Pus10 (tRNA pseudouridine(55) synthase), Rattus norvegicus

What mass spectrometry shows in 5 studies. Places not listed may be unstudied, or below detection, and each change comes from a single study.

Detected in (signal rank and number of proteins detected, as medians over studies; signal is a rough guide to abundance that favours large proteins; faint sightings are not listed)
* PC12 cells [rank 1600 of 3900 (1 study)]
* INS-1E cells [rank 2700 of 10000 (1 study)]
* heart primordium [rank 2800 of 7200 (1 study)]
* INS-1 cells [rank 3100 of 5000 (1 study)]
* primitive heart tube [rank 3800 of 7100 (1 study)]
* NR8383 cells [rank 4100 of 6000 (1 study)]

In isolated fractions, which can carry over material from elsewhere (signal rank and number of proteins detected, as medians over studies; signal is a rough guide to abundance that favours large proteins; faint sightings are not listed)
* INS-1E cells, cytoplasm [rank 1800 of 6800 (1 study)]

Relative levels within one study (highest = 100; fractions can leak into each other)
* fractions of INS-1E cells: cytoplasm 100, whole 60, membranes 31, nucleus 16

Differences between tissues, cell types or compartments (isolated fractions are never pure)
* membrane fraction vs total lysate — Rattus norvegicus INS-1E cells — 2.4-fold lower (n=3)
* nucleus vs total lysate — Rattus norvegicus INS-1E cells — 4-fold lower (n=3)